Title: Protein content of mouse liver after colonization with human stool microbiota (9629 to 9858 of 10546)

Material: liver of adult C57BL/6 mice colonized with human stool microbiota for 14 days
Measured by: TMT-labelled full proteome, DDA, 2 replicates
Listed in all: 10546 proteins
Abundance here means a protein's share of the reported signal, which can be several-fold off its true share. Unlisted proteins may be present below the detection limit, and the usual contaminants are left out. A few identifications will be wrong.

gene	amount (ppm)
Itgax	0.91
Baalc	0.91
Pard6a	0.91
Albfm1	0.91
Angptl2	0.91
Tnip2	0.91
Mreg	0.91
Zdhhc9	0.9
Znf672	0.9
Nmnat2	0.9
Shisa8	0.9
Sfmbt1	0.9
Gjc2	0.9
Tmem237	0.9
Harbi1	0.9
Klhdc10	0.9
Degs1	0.89
Col5a3	0.89
Sox6	0.89
Scrg1	0.89
Slc52a2	0.89
Entr1	0.89
Syt9	0.89
Stk26	0.89
Mysm1	0.89
Tuft1	0.89
Rexo1	0.89
Polk	0.89
Znf451	0.88
Fgd1	0.88
Myo5c	0.88
Tspan5	0.88
Dpf3	0.88
Whrn	0.87
Cebpg	0.87
Ctdsp2	0.87
Znf521	0.87
Parp2	0.87
Znrf1	0.86
Mdh1b	0.86
Klhl15	0.86
Cacng7	0.86
Ovca2	0.86
Foxp4	0.86
Syt10	0.86
Veph1	0.86
Plekhm3	0.85
Nckap5l	0.85
Scarf2	0.85
Klk5	0.85
Asb3	0.85
Nus1	0.85
Klhl29	0.85
Nol4l	0.85
Resf1	0.84
Kmt2c	0.84
Chic2	0.84
Pcsk9	0.84
Mdm4	0.84
Zfp407	0.84
Ptpn18	0.84
Fbxo25	0.84
Zmat4	0.83
Mllt10	0.83
Rsrp1	0.83
Higd1a	0.83
Vangl1	0.83
Gpbp1	0.83
Med26	0.83
Hs6st2	0.83
Osgin1	0.83
Neu2	0.82
Ag2	0.82
Slc35f3	0.82
Tm2d3	0.82
Ggt6	0.82
Vsig10	0.82
Rsad2	0.82
Pttg1	0.81
Mzt1	0.81
Smox	0.81
Mfap5	0.81
Btbd10	0.81
Cc2d2a	0.81
Insyn2a	0.81
Q8BGK9	0.81
Cip2a	0.81
Cdh9	0.81
Panx1	0.81
Pet100	0.8
Fbrs	0.8
Kcnj4	0.8
Supt7l	0.8
Xpa	0.8
Trim62	0.8
Gstcd	0.8
Trpm2	0.8
Med19	0.8
Prss16	0.8
Clec11a	0.8
Tmem150a	0.8
Efcc1	0.8
Svep1	0.8
Ppp1r3c	0.8
Cntrob	0.8
Dact3	0.79
Ppm1m	0.79
Cpeb1	0.79
Tcf7l2	0.79
Tmem151b	0.79
Pnma8a	0.79
Fgd3	0.79
Rasgrp3	0.79
Hhex	0.79
Plcd4	0.79
Ubqln3	0.79
Glt8d1	0.79
Tbxa2r	0.79
Msh3	0.79
Fignl2	0.79
Znf691	0.78
Dusp16	0.78
Rbm12b2	0.78
Ets1	0.78
Ndufaf8	0.78
Mtf1	0.78
Ggnbp2	0.78
Thsd1	0.78
Haus2	0.78
Serpina1f	0.78
Fut11	0.78
Tafazzin	0.78
Fbxo27	0.77
Stard8	0.77
Sh2b2	0.77
Ntn1	0.77
Pla2g4c	0.77
Ubtd1	0.77
Hdac9	0.76
Epc1	0.76
Rassf5	0.76
Irx2	0.76
Sema6b	0.76
Trarg1	0.76
Rangrf	0.76
Tnni2	0.76
Npy1r	0.76
Nt5m	0.76
Slc18a3	0.76
Tmem176a	0.76
Prr14l	0.76
Rxylt1	0.76
Kirrel2	0.76
Rnf150	0.76
Eurl	0.76
Klhl14	0.75
Adcyap1r1	0.75
Cyp4f17	0.75
Cd109	0.75
Selenon	0.75
Slc7a13	0.75
Gpatch4	0.75
Amigo2	0.75
Wdfy4	0.75
Ifrd1	0.74
Zic1	0.74
Ldlrad3	0.74
Rasl12	0.74
Usp43	0.74
Kmt5c	0.74
Slc9a9	0.74
Thsd4	0.74
Ric3	0.74
Snx11	0.73
Qser1	0.73
Nudt17	0.73
Ncapg2	0.73
Spp1	0.73
Gabrg1	0.73
Cbln4	0.73
Kiaa1328	0.73
Pwwp3b	0.73
Efemp2	0.73
Zcchc14	0.73
Dnase1l1	0.73
Zzz3	0.72
Arl14ep	0.72
Nsmce4a	0.72
Phf21a	0.72
Fam13b	0.72
Dnase1l3	0.71
Ftsj1	0.71
Tprkb	0.71
Ndst2	0.71
Abhd13	0.71
Per2	0.71
Tatdn2	0.71
Mansc1	0.71
Dolk	0.71
Rragd	0.71
Mroh2a	0.71
Gcgr	0.71
Zfp869	0.71
Kcnq1	0.7
Haus3	0.7
Asphd1	0.7
Sytl1	0.7
Rgs18	0.7
Piwil4	0.7
Crocc2	0.7
Znf414	0.7
Plekha3	0.7
Fam89b	0.69
Znf32	0.69
Usp42	0.69
Insc	0.69
Kel	0.69
Tnfsf10	0.69
Cln3	0.69
Cbfa2t3	0.68
Cdkn1c	0.68
Zfp358	0.68
Rbms2	0.68
Abhd17c	0.68
Golt1b	0.68
Thumpd2	0.68
Flvcr2	0.68
Rasd2	0.68
Selplg	0.68
Jak3	0.67